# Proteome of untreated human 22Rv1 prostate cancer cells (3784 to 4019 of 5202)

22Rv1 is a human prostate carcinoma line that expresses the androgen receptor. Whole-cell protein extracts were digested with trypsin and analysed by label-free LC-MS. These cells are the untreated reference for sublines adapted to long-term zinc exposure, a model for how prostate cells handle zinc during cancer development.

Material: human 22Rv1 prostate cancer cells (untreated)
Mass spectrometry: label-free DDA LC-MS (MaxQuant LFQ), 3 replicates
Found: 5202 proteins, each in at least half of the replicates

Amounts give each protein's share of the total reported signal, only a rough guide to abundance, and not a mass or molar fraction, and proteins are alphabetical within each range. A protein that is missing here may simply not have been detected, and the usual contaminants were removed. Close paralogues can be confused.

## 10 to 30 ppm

| gene | protein id | description |
| --- | --- | --- |
| AGPAT1 | Q99943 | 1-acyl-sn-glycerol-3-phosphate acyltransferase alpha |
| C5orf24 | Q7Z6I8 | UPF0461 protein C5orf24 |
| EIF2AK4 | Q9P2K8 | eIF-2-alpha kinase GCN2 |
| FLVCR1 | Q9Y5Y0 | Choline/ethanolamine transporter FLVCR1 |
| INF2 | Q27J81 | Inverted formin-2 |
| INPPL1 | O15357 | Phosphatidylinositol 3,4,5-trisphosphate 5-phosphatase 2 |
| MAN2C1 | Q9NTJ4 | Alpha-mannosidase 2C1 |
| MTIF2 | P46199 | Translation initiation factor IF-2, mitochondrial |
| NAXD | Q8IW45 | ATP-dependent (S)-NAD(P)H-hydrate dehydratase |
| PUM2 | Q8TB72 | Pumilio homolog 2 |
| SLC38A2 | Q96QD8 | Sodium-coupled neutral amino acid symporter 2 |
| SLC39A14 | Q15043 | Metal cation symporter ZIP14 |
| TAB1 | Q15750 | TGF-beta-activated kinase 1 and MAP3K7-binding protein 1 |
| TBCEL | Q5QJ74 | Tubulin-specific chaperone cofactor E-like protein |
| TIMMDC1 | Q9NPL8 | Complex I assembly factor TIMMDC1, mitochondrial |
| TRAPPC12 | Q8WVT3 | Trafficking protein particle complex subunit 12 |
| ZHX2 | Q9Y6X8 | Zinc fingers and homeoboxes protein 2 |

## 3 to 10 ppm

| gene | accession | protein |
| --- | --- | --- |
| AKAP10 | O43572 | A-kinase anchor protein 10, mitochondrial |
| AKAP13 | Q12802 | A-kinase anchor protein 13 |
| AKAP8 | O43823 | A-kinase anchor protein 8 |
| AKT2 | P31751 | RAC-beta serine/threonine-protein kinase |
| ALG10B/ALG10 | Q5I7T1 | Dol-P-Glc:Glc(2)Man(9)GlcNAc(2)-PP-Dol alpha-1,2-glucosyltransferase |
| ALKBH5 | Q6P6C2 | RNA demethylase ALKBH5 |
| ANKRD13A | Q8IZ07 | Ankyrin repeat domain-containing protein 13A |
| ANKRD17 | O75179 | Ankyrin repeat domain-containing protein 17 |
| ARRB1 | P49407 | Beta-arrestin-1 |
| ATAT1 | Q5SQI0 | Alpha-tubulin N-acetyltransferase 1 |
| ATG5 | Q9H1Y0 | Autophagy protein 5 |
| ATP2B4 | P23634 | Plasma membrane calcium-transporting ATPase 4 |
| BAD | Q92934 | Bcl2-associated agonist of cell death |
| BAIAP2L1 | Q9UHR4 | BAR/IMD domain-containing adapter protein 2-like 1 |
| BNC1 | Q01954 | Zinc finger protein basonuclin-1 |
| BUB1B | O60566 | Mitotic checkpoint serine/threonine-protein kinase BUB1 beta |
| C5orf22 | Q49AR2 | UPF0489 protein C5orf22 |
| CABIN1 | Q9Y6J0 | Calcineurin-binding protein cabin-1 |
| CBX4 | O00257 | E3 SUMO-protein ligase CBX4 |
| CCDC127 | Q96BQ5 | Coiled-coil domain-containing protein 127 |
| CCDC134 | Q9H6E4 | Coiled-coil domain-containing protein 134 |
| CCDC50 | Q8IVM0 | Coiled-coil domain-containing protein 50 |
| CCNY | Q8ND76 | Cyclin-Y |
| CD151 | P48509 | CD151 antigen |
| CD81 | P60033 | CD81 antigen |
| CDC27 | P30260 | Cell division cycle protein 27 homolog |
| CDK13 | Q14004 | Cyclin-dependent kinase 13 |
| CHD8 | Q9HCK8 | Chromodomain-helicase-DNA-binding protein 8 |
| CIAO3 | Q9H6Q4 | Cytosolic iron-sulfur assembly component 3 |
| CMC2 | Q9NRP2 | COX assembly mitochondrial protein 2 homolog |
| CNNM3 | Q8NE01 | Metal transporter CNNM3 |
| CNTNAP1 | P78357 | Contactin-associated protein 1 |
| COA6 | Q5JTJ3 | Cytochrome c oxidase assembly factor 6 homolog |
| COLEC12 | Q5KU26 | Collectin-12 |
| COMMD8 | Q9NX08 | COMM domain-containing protein 8 |
| COQ8B | Q96D53 | Atypical kinase COQ8B, mitochondrial |
| CPSF4 | O95639 | Cleavage and polyadenylation specificity factor subunit 4 |
| CPVL | Q9H3G5 | Probable serine carboxypeptidase CPVL |
| CRYBG1 | Q9Y4K1 | Beta/gamma crystallin domain-containing protein 1 |
| CTDP1 | Q9Y5B0 | RNA polymerase II subunit A C-terminal domain phosphatase |
| CTDSPL2 | Q05D32 | CTD small phosphatase-like protein 2 |
| CYP2S1 | Q96SQ9 | Cytochrome P450 2S1 |
| DCAF1 | Q9Y4B6 | DDB1- and CUL4-associated factor 1 |
| DDA1 | Q9BW61 | DET1- and DDB1-associated protein 1 |
| DDR1 | Q08345 | Epithelial discoidin domain-containing receptor 1 |
| DERPC | P0CG12 | Decreased expression in renal and prostate cancer protein |
| DHX40 | Q8IX18 | Probable ATP-dependent RNA helicase DHX40 |
| DLGAP4 | Q9Y2H0 | Disks large-associated protein 4 |
| DNAJB12 | Q9NXW2 | DnaJ homolog subfamily B member 12 |
| DNMT3A | Q9Y6K1 | DNA (cytosine-5)-methyltransferase 3A |
| DOHH | Q9BU89 | Deoxyhypusine hydroxylase |
| DST | Q03001 | Dystonin |
| DVL2 | O14641 | Segment polarity protein dishevelled homolog DVL-2 |
| ECHDC2 | Q86YB7 | Enoyl-CoA hydratase domain-containing protein 2, mitochondrial |
| ECT2 | Q9H8V3 | Protein ECT2 |
| EHBP1 | Q8NDI1 | EH domain-binding protein 1 |
| EHMT2 | Q96KQ7 | Histone-lysine N-methyltransferase EHMT2 |
| ELAPOR1 | Q6UXG2 | Endosome/lysosome-associated apoptosis and autophagy regulator 1 |
| ELOVL5 | Q9NYP7 | Very long chain fatty acid elongase 5 |
| EMC7 | Q9NPA0 | Endoplasmic reticulum membrane protein complex subunit 7 |
| ENDOD1 | O94919 | Endonuclease domain-containing 1 protein |
| ENPP4 | Q9Y6X5 | Bis(5'-adenosyl)-triphosphatase ENPP4 |
| EXOC8 | Q8IYI6 | Exocyst complex component 8 |
| FAAH | O00519 | Fatty-acid amide hydrolase 1 |
| FASTKD5 | Q7L8L6 | FAST kinase domain-containing protein 5, mitochondrial |
| FBXO7 | Q9Y3I1 | F-box only protein 7 |
| FCHO2 | Q0JRZ9 | F-BAR domain only protein 2 |
| FNBP4 | Q8N3X1 | Formin-binding protein 4 |
| FXN | Q16595 | Frataxin, mitochondrial |
| GCC2 | Q8IWJ2 | GRIP and coiled-coil domain-containing protein 2 |
| GEMIN6 | Q8WXD5 | Gem-associated protein 6 |
| GGT3P/GGT1/GGT2P | A6NGU5 | Putative glutathione hydrolase 3 proenzyme |
| GLDC | P23378 | Glycine dehydrogenase (decarboxylating), mitochondrial |
| GLE1 | Q53GS7 | mRNA export factor GLE1 |
| GM2A | P17900 | Ganglioside GM2 activator |
| GNL2 | Q13823 | Nucleolar GTP-binding protein 2 |
| GNPAT | O15228 | Dihydroxyacetone phosphate acyltransferase |
| GORASP1 | Q9BQQ3 | Golgi reassembly-stacking protein 1 |
| GPALPP1 | Q8IXQ4 | GPALPP motifs-containing protein 1 |
| GSN | P06396 | Gelsolin |
| GTF2B | Q00403 | Transcription initiation factor IIB |
| HDGFL3 | Q9Y3E1 | Hepatoma-derived growth factor-related protein 3 |
| HERC1 | Q15751 | Probable E3 ubiquitin-protein ligase HERC1 |
| HPF1 | Q9NWY4 | Histone PARylation factor 1 |
| HSBP1 | O75506 | Heat shock factor-binding protein 1 |
| HYPK | Q9NX55 | Huntingtin-interacting protein K |
| IRS2 | Q9Y4H2 | Insulin receptor substrate 2 |
| ISCA2 | Q86U28 | Iron-sulfur cluster assembly 2 homolog, mitochondrial |
| ISCU | Q9H1K1 | Iron-sulfur cluster assembly enzyme ISCU |
| ITCH | Q96J02 | E3 ubiquitin-protein ligase Itchy homolog |
| K7EQG2 | K7EQG2 | Uncharacterized protein |
| KAT8 | Q9H7Z6 | Histone acetyltransferase KAT8 |
| KBTBD11 | O94819 | Kelch repeat and BTB domain-containing protein 11 |
| KDSR | Q06136 | 3-ketodihydrosphingosine reductase |
| KIF13B | Q9NQT8 | Kinesin-like protein KIF13B |
| KIF14 | Q15058 | Kinesin-like protein KIF14 |
| KIF16B | Q96L93 | Kinesin-like protein KIF16B |
| LAMB2 | P55268 | Laminin subunit beta-2 |
| LGMN | Q99538 | Legumain |
| LNPK | Q9C0E8 | Endoplasmic reticulum junction formation protein lunapark |
| LRCH3 | Q96II8 | DISP complex protein LRCH3 |
| MAP3K20 | Q9NYL2 | Mitogen-activated protein kinase kinase kinase 20 |
| MAPK12 | P53778 | Mitogen-activated protein kinase 12 |
| MAPK9 | P45984 | Mitogen-activated protein kinase 9 |
| MED22 | Q15528 | Mediator of RNA polymerase II transcription subunit 22 |
| MGAT1 | P26572 | Alpha-1,3-mannosyl-glycoprotein 2-beta-N-acetylglucosaminyltransferase |
| MINDY4 | Q4G0A6 | Probable ubiquitin carboxyl-terminal hydrolase MINDY-4 |
| MINPP1 | Q9UNW1 | Multiple inositol polyphosphate phosphatase 1 |
| MIS12 | Q9H081 | Protein MIS12 homolog |
| MPLKIP | Q8TAP9 | M-phase-specific PLK1-interacting protein |
| MRPL54 | Q6P161 | Large ribosomal subunit protein mL54 |
| MT-CO1 | P00395 | Cytochrome c oxidase subunit 1 |
| MTR | Q99707 | Methionine synthase |
| MYO5B | Q9ULV0 | Unconventional myosin-Vb |
| MZT2A/MZT2B | Q6P582 | Mitotic-spindle organizing protein 2A |
| NAA35 | Q5VZE5 | N-alpha-acetyltransferase 35, NatC auxiliary subunit |
| NAGLU | P54802 | Alpha-N-acetylglucosaminidase |
| NBN | O60934 | Nibrin |
| NCAPG2 | Q86XI2 | Condensin-2 complex subunit G2 |
| NCKIPSD | Q9NZQ3 | NCK-interacting protein with SH3 domain |
| NDUFB7 | P17568 | NADH dehydrogenase [ubiquinone] 1 beta subcomplex subunit 7 |
| NEU1 | Q99519 | Sialidase-1 |
| NMRAL1 | Q9HBL8 | NmrA-like family domain-containing protein 1 |
| NOB1 | Q9ULX3 | RNA-binding protein NOB1 |
| NSUN4 | Q96CB9 | 5-cytosine rRNA methyltransferase NSUN4 |
| NT5C3B | Q969T7 | 7-methylguanosine phosphate-specific 5'-nucleotidase |
| ORC5 | O43913 | Origin recognition complex subunit 5 |
| P3H1 | Q32P28 | Prolyl 3-hydroxylase 1 |
| P4HTM | Q9NXG6 | Transmembrane prolyl 4-hydroxylase |
| PAK1IP1 | Q9NWT1 | p21-activated protein kinase-interacting protein 1 |
| PALS1 | Q8N3R9 | Protein PALS1 |
| PALS2 | Q9NZW5 | Protein PALS2 |
| PDCD2L | Q9BRP1 | Programmed cell death protein 2-like |
| PDS5B | Q9NTI5 | Sister chromatid cohesion protein PDS5 homolog B |
| PEX16 | Q9Y5Y5 | Peroxisomal membrane protein PEX16 |
| PHC2 | Q8IXK0 | Polyhomeotic-like protein 2 |
| PHF10 | Q8WUB8 | PHD finger protein 10 |
| PHF8 | Q9UPP1 | Histone lysine demethylase PHF8 |
| PHKA1 | P46020 | Phosphorylase b kinase regulatory subunit alpha, skeletal muscle isoform |
| PI4K2B | Q8TCG2 | Phosphatidylinositol 4-kinase type 2-beta |
| PIK3R2 | O00459 | Phosphatidylinositol 3-kinase regulatory subunit beta |
| PIK3R4 | Q99570 | Phosphoinositide 3-kinase regulatory subunit 4 |
| PINX1 | Q96BK5 | PIN2/TERF1-interacting telomerase inhibitor 1 |
| PIP4P1 | Q86T03 | Type 1 phosphatidylinositol 4,5-bisphosphate 4-phosphatase |
| PLXNA2 | O75051 | Plexin-A2 |
| PNPLA2 | Q96AD5 | Patatin-like phospholipase domain-containing protein 2 |
| PNPLA8 | Q9NP80 | Calcium-independent phospholipase A2-gamma |
| POLR2J/POLR2J3/POLR2J2 | P52435 | DNA-directed RNA polymerase II subunit RPB11-a |
| PPCDC | Q96CD2 | Phosphopantothenoylcysteine decarboxylase |
| PPIL2 | Q13356 | RING-type E3 ubiquitin-protein ligase PPIL2 |
| PPM1H | Q9ULR3 | Protein phosphatase 1H |
| PPP1R12C | Q9BZL4 | Protein phosphatase 1 regulatory subunit 12C |
| PPP6R1 | Q9UPN7 | Serine/threonine-protein phosphatase 6 regulatory subunit 1 |
| PQBP1 | O60828 | Polyglutamine-binding protein 1 |
| PSMB8 | P28062 | Proteasome subunit beta type-8 |
| PTBP2 | Q9UKA9 | Polypyrimidine tract-binding protein 2 |
| PTGFRN | Q9P2B2 | Prostaglandin F2 receptor negative regulator |
| Q6ZSR9 | Q6ZSR9 | Uncharacterized protein FLJ45252 |
| RAB23 | Q9ULC3 | Ras-related protein Rab-23 |
| RAB24 | Q969Q5 | Ras-related protein Rab-24 |
| RAB9A | P51151 | Ras-related protein Rab-9A |
| RABEP1 | Q15276 | Rab GTPase-binding effector protein 1 |
| RABEP2 | Q9H5N1 | Rab GTPase-binding effector protein 2 |
| RANBP9 | Q96S59 | Ran-binding protein 9 |
| RB1 | P06400 | Retinoblastoma-associated protein |
| RBM6 | P78332 | RNA-binding protein 6 |
| RIMOC1 | A6NDU8 | RAB7A-interacting MON1-CCZ1 complex subunit 1 |
| RPF1 | Q9H9Y2 | Ribosome production factor 1 |
| RPP38 | P78345 | Ribonuclease P protein subunit p38 |
| RPS6KA5 | O75582 | Ribosomal protein S6 kinase alpha-5 |
| RPS6KB1 | P23443 | Ribosomal protein S6 kinase beta-1 |
| RRP8 | O43159 | Ribosomal RNA-processing protein 8 |
| RTN4IP1 | Q8WWV3 | NAD(P)H oxidoreductase RTN4IP1, mitochondrial |
| SAMD4B | Q5PRF9 | Protein Smaug homolog 2 |
| SCFD2 | Q8WU76 | Sec1 family domain-containing protein 2 |
| SCYL3 | Q8IZE3 | Protein-associating with the carboxyl-terminal domain of ezrin |
| SEC61G | P60059 | Protein transport protein Sec61 subunit gamma |
| SERINC1 | Q9NRX5 | Serine incorporator 1 |
| SFSWAP | Q12872 | Splicing factor, suppressor of white-apricot homolog |
| SIRT3 | Q9NTG7 | NAD-dependent protein deacetylase sirtuin-3, mitochondrial |
| SMARCD1 | Q96GM5 | SWI/SNF-related matrix-associated actin-dependent regulator of chromatin subfamily D member 1 |
| SPG7 | Q9UQ90 | Mitochondrial inner membrane m-AAA protease component paraplegin |
| SPINT1 | O43278 | Kunitz-type protease inhibitor 1 |
| STRIP1 | Q5VSL9 | Striatin-interacting protein 1 |
| SVIP | Q8NHG7 | Small VCP/p97-interacting protein |
| TAF10 | Q12962 | Transcription initiation factor TFIID subunit 10 |
| TAF4 | O00268 | Transcription initiation factor TFIID subunit 4 |
| TAF5 | Q15542 | Transcription initiation factor TFIID subunit 5 |
| TAF6L | Q9Y6J9 | TAF6-like RNA polymerase II p300/CBP-associated factor-associated factor 65 kDa subunit 6L |
| TAF7 | Q15545 | Transcription initiation factor TFIID subunit 7 |
| TBC1D10B | Q4KMP7 | TBC1 domain family member 10B |
| TBC1D4 | O60343 | TBC1 domain family member 4 |
| THTPA | Q9BU02 | Thiamine-triphosphatase |
| TMEM41A | Q96HV5 | Transmembrane protein 41A |
| TOM1L2 | Q6ZVM7 | TOM1-like protein 2 |
| TOP3A | Q13472 | DNA topoisomerase 3-alpha |
| TOP3B | O95985 | DNA topoisomerase 3-beta-1 |
| TRAF2 | Q12933 | TNF receptor-associated factor 2 |
| TRAPPC1 | Q9Y5R8 | Trafficking protein particle complex subunit 1 |
| TRAPPC11 | Q7Z392 | Trafficking protein particle complex subunit 11 |
| TRIM26 | Q12899 | Tripartite motif-containing protein 26 |
| TSSC4 | Q9Y5U2 | U5 small nuclear ribonucleoprotein TSSC4 |
| TTC9C | Q8N5M4 | Tetratricopeptide repeat protein 9C |
| TUBGCP4 | Q9UGJ1 | Gamma-tubulin complex component 4 |
| UGT8 | Q16880 | 2-hydroxyacylsphingosine 1-beta-galactosyltransferase |
| UHRF2 | Q96PU4 | E3 ubiquitin-protein ligase UHRF2 |
| URM1 | Q9BTM9 | Ubiquitin-related modifier 1 |
| UTP11 | Q9Y3A2 | Probable U3 small nucleolar RNA-associated protein 11 |
| VANGL1 | Q8TAA9 | Vang-like protein 1 |
| VPS13A | Q96RL7 | Intermembrane lipid transfer protein VPS13A |
| VPS33B | Q9H267 | Vacuolar protein sorting-associated protein 33B |
| WDR37 | Q9Y2I8 | WD repeat-containing protein 37 |
| WDR6 | Q9NNW5 | tRNA (34-2'-O)-methyltransferase regulator WDR6 |
| YIPF3 | Q9GZM5 | Protein YIPF3 |
| YRDC | Q86U90 | Threonylcarbamoyl-AMP synthase |
| YTHDF1 | Q9BYJ9 | YTH domain-containing family protein 1 |
| ZC3H13 | Q5T200 | Zinc finger CCCH domain-containing protein 13 |
| ZNF598 | Q86UK7 | E3 ubiquitin-protein ligase ZNF598 |
| ZNF830 | Q96NB3 | Zinc finger protein 830 |